Protein ORANGE, chloroplastic (OR) in Arabidopsis thaliana

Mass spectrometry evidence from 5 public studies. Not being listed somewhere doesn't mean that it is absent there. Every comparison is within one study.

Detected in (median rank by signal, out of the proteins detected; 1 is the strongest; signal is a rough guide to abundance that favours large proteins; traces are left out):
- leaf  rank 2200 of 3700 (1 study)
- seedling  rank 3200 of 5800 (1 study)
- whole plant  rank 6700 of 10000 (1 study)

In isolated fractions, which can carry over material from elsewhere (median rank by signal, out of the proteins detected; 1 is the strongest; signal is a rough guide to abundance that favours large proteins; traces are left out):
- shoot, thylakoids  rank 370 of 2600 (1 study)

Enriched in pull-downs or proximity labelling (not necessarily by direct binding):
- YFP-PAD4 pull-down vs YFP alone [GFP-trap pull-downs from rosette leaves of Arabidopsis thaliana 6 h after Pf0-1 avrRps4 infiltration]: quantified only in PAD4 WT (n=4)
- SAG101-YFP pull-down vs YFP alone [GFP-trap pull-downs from rosette leaves of Arabidopsis thaliana 6 h after Pf0-1 avrRps4 infiltration]: quantified only in SAG101 WT (n=4)